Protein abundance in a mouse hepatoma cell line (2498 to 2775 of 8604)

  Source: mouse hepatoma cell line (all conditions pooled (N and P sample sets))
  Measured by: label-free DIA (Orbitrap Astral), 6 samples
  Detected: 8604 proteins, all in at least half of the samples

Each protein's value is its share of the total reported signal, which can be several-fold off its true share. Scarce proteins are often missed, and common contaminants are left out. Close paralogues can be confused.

| symbol | description | abundance (ppm) |
| --- | --- | --- |
| Pbdc1 | Protein PBDC1 | 59 |
| Lyrm4 | LYR motif-containing protein 4 | 59 |
| Rfc1 | Replication factor C subunit 1 | 59 |
| Psma4 | Proteasome subunit alpha type-4 | 59 |
| Sil1 | Nucleotide exchange factor SIL1 | 59 |
| Wasl | Actin nucleation-promoting factor WASL | 59 |
| Tmlhe | Trimethyllysine dioxygenase, mitochondrial | 59 |
| Peak1 | Inactive tyrosine-protein kinase PEAK1 | 59 |
| Armc6 | Armadillo repeat-containing protein 6 | 59 |
| Ehd2 | EH domain-containing protein 2 | 59 |
| Tmem9 | Proton-transporting V-type ATPase complex assembly regulator TMEM9 | 59 |
| Slc30a7 | Zinc transporter 7 | 59 |
| Ugt2b35 | UDP-glucuronosyltransferase | 59 |
| Bop1 | Ribosome biogenesis protein BOP1 | 59 |
| Rab3gap2 | Rab3 GTPase-activating protein non-catalytic subunit | 59 |
| Mrpl50 | Large ribosomal subunit protein mL50 | 59 |
| Hspa14 | Heat shock 70 kDa protein 14 | 59 |
| Ctr9 | RNA polymerase-associated protein CTR9 homolog | 59 |
| Lrpap1 | Alpha-2-macroglobulin receptor-associated protein | 59 |
| Prkra | Interferon-inducible double-stranded RNA-dependent protein kinase activator A | 59 |
| Swap70 | Switch-associated protein 70 | 59 |
| Ppif | Peptidyl-prolyl cis-trans isomerase F, mitochondrial | 59 |
| Bysl | Bystin | 59 |
| Ndufb3 | NADH dehydrogenase [ubiquinone] 1 beta subcomplex subunit 3 | 59 |
| Nop16 | Nucleolar protein 16 | 59 |
| Nras | GTPase NRas | 59 |
| Cdkal1 | Threonylcarbamoyladenosine tRNA methylthiotransferase | 59 |
| Mrpl44 | Large ribosomal subunit protein mL44 | 58 |
| Wdr12 | Ribosome biogenesis protein WDR12 | 58 |
| Srp72 | Signal recognition particle subunit SRP72 | 58 |
| Cnbp | CCHC-type zinc finger nucleic acid binding protein | 58 |
| Fcho2 | F-BAR domain only protein 2 | 58 |
| Laptm4a | Lysosomal-associated transmembrane protein 4A | 58 |
| Ppp2r5c | Serine/threonine-protein phosphatase 2A 56 kDa regulatory subunit gamma isoform | 58 |
| Pkp4 | Plakophilin-4 | 58 |
| Ampd2 | AMP deaminase 2 | 58 |
| Drg2 | Developmentally-regulated GTP-binding protein 2 | 58 |
| Tspan3 | Tetraspanin-3 | 58 |
| Slc4a2 | Anion exchange protein 2 | 58 |
| Bpgm | Bisphosphoglycerate mutase | 58 |
| Tmx2 | Thioredoxin-related transmembrane protein 2 | 58 |
| Ten1 | CST complex subunit TEN1 | 58 |
| 2200002D01Rik | HAI-2 related small peptide | 58 |
| Ube2c | Ubiquitin-conjugating enzyme E2 C | 58 |
| Exosc3 | Exosome complex component RRP40 | 58 |
| Cdh2 | Cadherin-2 | 58 |
| Vsig10 | V-set and immunoglobulin domain-containing protein 10 | 58 |
| Agap1 | Arf-GAP with GTPase, ANK repeat and PH domain-containing protein 1 | 58 |
| P2rx7 | P2X purinoceptor 7 | 58 |
| Syf2 | Pre-mRNA-splicing factor SYF2 | 58 |
| Cwc22 | Pre-mRNA-splicing factor CWC22 homolog | 58 |
| Fxr2 | RNA-binding protein FXR2 | 58 |
| Asap1 | Arf-GAP with SH3 domain, ANK repeat and PH domain-containing protein 1 | 58 |
| Dhfr | Dihydrofolate reductase | 58 |
| Znf512 | Zinc finger protein 512 | 58 |
| Exoc3 | Exocyst complex component 3 | 57 |
| Psme3ip1 | PSME3-interacting protein | 57 |
| Mrpl3 | Large ribosomal subunit protein uL3m | 57 |
| Uprt | Uracil phosphoribosyltransferase homolog | 57 |
| Brd7 | Bromodomain-containing protein 7 | 57 |
| Cep55 | Centrosomal protein of 55 kDa | 57 |
| Rrm1 | Ribonucleoside-diphosphate reductase large subunit | 57 |
| Thoc5 | THO complex subunit 5 homolog | 57 |
| Dbi | Acyl-CoA-binding protein | 57 |
| Arfgap1 | ADP-ribosylation factor GTPase-activating protein 1 | 57 |
| Trrap | Transformation/transcription domain-associated protein | 57 |
| Opa3 | Optic atrophy 3 protein homolog | 57 |
| Tes | Testin | 57 |
| Bptf | Bromodomain PHD finger transcription factor | 57 |
| Rpp38 | Ribonuclease P protein subunit p38 | 57 |
| Aup1 | Lipid droplet-regulating VLDL assembly factor AUP1 | 57 |
| Rbm19 | Probable RNA-binding protein 19 | 57 |
| Gigyf2 | GRB10-interacting GYF protein 2 | 57 |
| Sdf4 | 45 kDa calcium-binding protein | 57 |
| Fxr1 | RNA-binding protein FXR1 | 57 |
| Tp53bp1 | TP53-binding protein 1 | 57 |
| Nrbp1 | Nuclear receptor-binding protein | 57 |
| Myg1 | MYG1 exonuclease | 57 |
| Rcn2 | Reticulocalbin-2 | 57 |
| Msh2 | DNA mismatch repair protein Msh2 | 57 |
| Lmf1 | Lipase maturation factor 1 | 57 |
| Rps23 | Small ribosomal subunit protein uS12 | 57 |
| Tfip11 | Tuftelin-interacting protein 11 | 57 |
| Rbfa | Putative ribosome-binding factor A, mitochondrial | 57 |
| Vps26b | Vacuolar protein sorting-associated protein 26B | 57 |
| Rap1gds1 | Rap1 GTPase-GDP dissociation stimulator 1 | 57 |
| Smyd5 | Protein-lysine N-trimethyltransferase SMYD5 | 57 |
| Gtf2h5 | General transcription factor IIH subunit 5 | 56 |
| Gosr2 | Golgi SNAP receptor complex member 2 | 56 |
| Llgl2 | LLGL scribble cell polarity complex component 2 | 56 |
| Rab31 | Ras-related protein Rab-31 | 56 |
| Timm17a | Mitochondrial import inner membrane translocase subunit Tim17-A | 56 |
| Trmt2a | tRNA (uracil-5-)-methyltransferase homolog A | 56 |
| Washc5 | WASH complex subunit 5 | 56 |
| Polr1g | DNA-directed RNA polymerase I subunit RPA34 | 56 |
| Metap1d | Methionine aminopeptidase 1D, mitochondrial | 56 |
| Stat6 | Signal transducer and transcription activator 6 | 56 |
| Tbl1xr1 | F-box-like/WD repeat-containing protein TBL1XR1 | 56 |
| Tox4 | TOX high mobility group box family member 4 | 56 |
| Siae | Sialate O-acetylesterase | 56 |
| Prkag1 | 5'-AMP-activated protein kinase subunit gamma-1 | 56 |
| Luzp1 | Leucine zipper protein 1 | 56 |
| Chp1 | Calcineurin B homologous protein 1 | 56 |
| Clpb | Mitochondrial disaggregase | 56 |
| Hagh | Hydroxyacylglutathione hydrolase, mitochondrial | 56 |
| Cebpb | CCAAT/enhancer-binding protein beta | 56 |
| Rraga | Ras-related GTP-binding protein A | 56 |
| Snta1 | Alpha-1-syntrophin | 56 |
| Magi3 | Membrane-associated guanylate kinase, WW and PDZ domain-containing protein 3 | 56 |
| Gatb | Glutamyl-tRNA(Gln) amidotransferase subunit B, mitochondrial | 56 |
| Ppil3 | Peptidyl-prolyl cis-trans isomerase-like 3 | 56 |
| Ylpm1 | YLP motif-containing protein 1 | 56 |
| Blmh | Bleomycin hydrolase | 56 |
| Stard10 | START domain-containing protein 10 | 56 |
| Fam114a2 | Protein FAM114A2 | 55 |
| Jak1 | Tyrosine-protein kinase JAK1 | 55 |
| Tbl1x | F-box-like/WD repeat-containing protein TBL1X | 55 |
| Srsf4 | Serine/arginine-rich splicing factor 4 | 55 |
| Aars2 | Alanine--tRNA ligase, mitochondrial | 55 |
| Terf2ip | Telomeric repeat-binding factor 2-interacting protein 1 | 55 |
| Rbmx2 | RNA-binding motif protein, X-linked 2 | 55 |
| Ccdc6 | Coiled-coil domain-containing protein 6 | 55 |
| Ebna1bp2 | Probable rRNA-processing protein EBP2 | 55 |
| Ncapd2 | Condensin complex subunit 1 | 55 |
| Scfd1 | Sec1 family domain-containing protein 1 | 55 |
| Ptma | Prothymosin alpha | 55 |
| Mark2 | Serine/threonine-protein kinase MARK2 | 55 |
| Pwwp4a | PWWP domain containing 4A | 55 |
| Atxn7l3b | Ataxin-7-like protein 3B | 55 |
| Cnn2 | Calponin-2 | 55 |
| Ncbp2 | Nuclear cap-binding protein subunit 2 | 55 |
| Taf6 | Transcription initiation factor TFIID subunit 6 | 55 |
| Sema3c | Semaphorin-3C | 55 |
| Stx6 | Syntaxin-6 | 55 |
| Cdk5rap1 | Mitochondrial tRNA methylthiotransferase CDK5RAP1 | 55 |
| Ndufaf3 | NADH dehydrogenase [ubiquinone] 1 alpha subcomplex assembly factor 3 | 55 |
| Aip | AH receptor-interacting protein | 55 |
| Pcbp4 | Poly(rC)-binding protein 4 | 55 |
| Flii | Protein flightless-1 homolog | 55 |
| Pigs | GPI-anchor transamidase component PIGS | 55 |
| Eif4ebp1 | Eukaryotic translation initiation factor 4E-binding protein 1 | 55 |
| Zscan21 | Zinc finger and SCAN domain-containing protein 21 | 55 |
| Otud7b | OTU domain-containing protein 7B | 55 |
| Xpot | Exportin-T | 55 |
| Mterf4 | Transcription termination factor 4, mitochondrial | 55 |
| Rpusd4 | Pseudouridylate synthase RPUSD4, mitochondrial | 55 |
| Mtres1 | Mitochondrial transcription rescue factor 1 | 55 |
| Utp25 | U3 small nucleolar RNA-associated protein 25 homolog | 55 |
| Plekhh3 | Pleckstrin homology domain-containing family H member 3 | 55 |
| Edc3 | Enhancer of mRNA-decapping protein 3 | 55 |
| Hprt1 | Hypoxanthine-guanine phosphoribosyltransferase | 55 |
| Sipa1 | Signal-induced proliferation-associated protein 1 | 55 |
| Cul3 | Cullin-3 | 55 |
| Exosc4 | Exosome complex component RRP41 | 54 |
| Kri1 | Protein KRI1 homolog | 54 |
| LOC72520 | LOC72520 protein | 54 |
| Med16 | Mediator of RNA polymerase II transcription subunit 16 | 54 |
| Mrpl21 | Large ribosomal subunit protein bL21m | 54 |
| Ppwd1 | Peptidylprolyl isomerase domain and WD repeat-containing protein 1 | 54 |
| Gfod2 | Glucose-fructose oxidoreductase domain-containing protein 2 | 54 |
| Commd9 | COMM domain-containing protein 9 | 54 |
| Mpdu1 | Mannose-P-dolichol utilization defect 1 protein | 54 |
| Pcm1 | Pericentriolar material 1 protein | 54 |
| Sin3a | Paired amphipathic helix protein Sin3a | 54 |
| Nagk | N-acetyl-D-glucosamine kinase | 54 |
| Ccdc22 | Coiled-coil domain-containing protein 22 | 54 |
| Ap1s1 | AP-1 complex subunit sigma-1A | 54 |
| Snx4 | Sorting nexin-4 | 54 |
| Bod1l | Biorientation of chromosomes in cell division protein 1-like 1 | 54 |
| Lactb | Serine beta-lactamase-like protein LACTB, mitochondrial | 54 |
| Ptbp2 | Polypyrimidine tract-binding protein 2 | 54 |
| Rnf20 | E3 ubiquitin-protein ligase BRE1A | 54 |
| Nol7 | U3 small nucleolar RNA-associated protein NOL7 | 54 |
| Cib1 | Calcium and integrin-binding protein 1 | 54 |
| Mrm3 | rRNA methyltransferase 3, mitochondrial | 54 |
| Entpd5 | Ectonucleoside triphosphate diphosphohydrolase 5 | 54 |
| Snx16 | Sorting nexin-16 | 54 |
| Gpkow | G-patch domain and KOW motifs-containing protein | 54 |
| Pofut1 | GDP-fucose protein O-fucosyltransferase 1 | 54 |
| IntS13 | Integrator complex subunit 13 | 54 |
| Palld | Palladin | 54 |
| Larp4b | La-related protein 4B | 54 |
| Cul4b | Cullin-4B | 53 |
| Slc33a1 | Acetyl-coenzyme A transporter 1 | 53 |
| Yes1 | Tyrosine-protein kinase Yes | 53 |
| Srgap2 | SLIT-ROBO Rho GTPase-activating protein 2 | 53 |
| Txndc15 | Thioredoxin domain-containing protein 15 | 53 |
| Golga4 | Golgin subfamily A member 4 | 53 |
| Enpep | Glutamyl aminopeptidase | 53 |
| Itih5 | Inter-alpha-trypsin inhibitor heavy chain H5 | 53 |
| Cstf2t | Cleavage stimulation factor subunit 2 tau variant | 53 |
| Tapbp | Tapasin | 53 |
| Fam50a | Protein FAM50A | 53 |
| Ptcd2 | Pentatricopeptide repeat-containing protein 2, mitochondrial | 53 |
| Abcb10 | ATP-binding cassette sub-family B member 10, mitochondrial | 53 |
| Naa25 | N-alpha-acetyltransferase 25, NatB auxiliary subunit | 53 |
| Hsd17b8 | (3R)-3-hydroxyacyl-CoA dehydrogenase | 53 |
| Hpdl | 4-hydroxyphenylpyruvate dioxygenase-like protein | 53 |
| Nmnat3 | Nicotinamide/nicotinic acid mononucleotide adenylyltransferase 3 | 52 |
| Taok1 | Serine/threonine-protein kinase TAO1 | 52 |
| Rabgap1 | Rab GTPase-activating protein 1 | 52 |
| Actr5 | Actin-related protein 5 | 52 |
| Marcks | Myristoylated alanine-rich C-kinase substrate | 52 |
| Clip2 | CAP-Gly domain-containing linker protein 2 | 52 |
| Abi2 | Abl interactor 2 | 52 |
| Ogfr | Opioid growth factor receptor | 52 |
| Ptpra | Receptor-type tyrosine-protein phosphatase alpha | 52 |
| Fam107b | Protein FAM107B | 52 |
| Hsdl1 | Inactive hydroxysteroid dehydrogenase-like protein 1 | 52 |
| Cul4a | Cullin-4A | 52 |
| Prag1 | Inactive tyrosine-protein kinase PRAG1 | 52 |
| Rbfox2 | RNA binding protein fox-1 homolog 2 | 52 |
| Slc39a10 | Zinc transporter ZIP10 | 52 |
| Golgb1 | Golgb1 protein | 52 |
| Timm21 | Mitochondrial import inner membrane translocase subunit Tim21 | 52 |
| Pea15 | Astrocytic phosphoprotein PEA-15 | 52 |
| Tmem87a | Transmembrane protein 87A | 52 |
| Gpnmb | Transmembrane glycoprotein NMB | 52 |
| Pak4 | Serine/threonine-protein kinase PAK 4 | 52 |
| Adam9 | Disintegrin and metalloproteinase domain-containing protein 9 | 52 |
| Nfkb2 | Nuclear factor NF-kappa-B p100 subunit | 52 |
| Naa50 | N-alpha-acetyltransferase 50 | 52 |
| Prr14 | Proline-rich protein 14 | 52 |
| Parp3 | Protein mono-ADP-ribosyltransferase PARP3 | 52 |
| Mrpl38 | Large ribosomal subunit protein mL38 | 52 |
| Fbxo38 | F-box only protein 38 | 52 |
| Dhcr24 | Delta(24)-sterol reductase | 52 |
| Uba3 | NEDD8-activating enzyme E1 catalytic subunit | 52 |
| Psmf1 | Proteasome inhibitor PI31 subunit | 52 |
| Timmdc1 | Complex I assembly factor TIMMDC1, mitochondrial | 52 |
| Vezf1 | Vascular endothelial zinc finger 1 | 52 |
| Rhbdd1 | Rhomboid-related protein 4 | 52 |
| Adrm1 | Proteasomal ubiquitin receptor ADRM1 | 52 |
| Thop1 | Thimet oligopeptidase | 52 |
| Blvrb | Flavin reductase (NADPH) | 52 |
| Setd7 | Histone-lysine N-methyltransferase SETD7 | 52 |
| Nol12 | Nucleolar protein 12 | 52 |
| Btaf1 | B-TFIID TATA-box binding protein associated factor 1 | 52 |
| Gss | Glutathione synthetase | 52 |
| Septin11 | Septin-11 | 52 |
| Prxl2a | Peroxiredoxin-like 2A | 51 |
| Serpinb1a | Leukocyte elastase inhibitor A | 51 |
| Max | Protein max | 51 |
| Ncaph | Condensin complex subunit 2 | 51 |
| Timm29 | Mitochondrial import inner membrane translocase subunit Tim29 | 51 |
| D2hgdh | D-2-hydroxyglutarate dehydrogenase, mitochondrial | 51 |
| Ccdc167 | Coiled-coil domain-containing protein 167 | 51 |
| Ggh | Gamma-glutamyl hydrolase | 51 |
| Syne2 | Nesprin-2 | 51 |
| Cox19 | Cytochrome c oxidase assembly protein COX19 | 51 |
| Ranbp10 | Ran-binding protein 10 | 51 |
| Zmynd8 | MKIAA1125 protein | 51 |
| Carm1 | Histone-arginine methyltransferase CARM1 | 51 |
| Itprid2 | Protein ITPRID2 | 51 |
| Uqcc4 | Ubiquinol-cytochrome c reductase complex assembly factor 4 | 51 |
| Atg5 | Autophagy protein 5 | 51 |
| Rps7 | Small ribosomal subunit protein eS7 | 51 |
| Ngdn | Neuroguidin | 51 |
| Ndrg3 | Protein NDRG3 | 51 |
| Ctcf | Transcriptional repressor CTCF | 51 |
| Minpp1 | Multiple inositol polyphosphate phosphatase 1 | 51 |
| C1d | Nuclear nucleic acid-binding protein C1D | 51 |
| Insr | Insulin receptor | 51 |
| Znf326 | DBIRD complex subunit ZNF326 | 51 |
| Rigi | Antiviral innate immune response receptor RIG-I | 51 |
| Ccdc80 | Coiled-coil domain-containing protein 80 | 51 |
| Oxa1l | Mitochondrial inner membrane protein OXA1L | 51 |
| Adam10 | Disintegrin and metalloproteinase domain-containing protein 10 | 51 |
| Trim47 | E3 ubiquitin-protein ligase TRIM47 | 51 |
| Foxk1 | Forkhead box protein K1 | 51 |
| Ptpn11 | Tyrosine-protein phosphatase non-receptor type 11 | 51 |
| Pkn2 | Serine/threonine-protein kinase N2 | 51 |
| Ankrd46 | Ankyrin repeat domain-containing protein 46 | 51 |
| Vps4a | Vacuolar protein sorting-associated protein 4A | 50 |
| Kirrel1 | Kin of IRRE-like protein 1 | 50 |
| Pds5a | Sister chromatid cohesion protein PDS5 homolog A | 50 |
| Itm2b | Integral membrane protein 2B | 50 |
| Stx5 | Syntaxin-5 | 50 |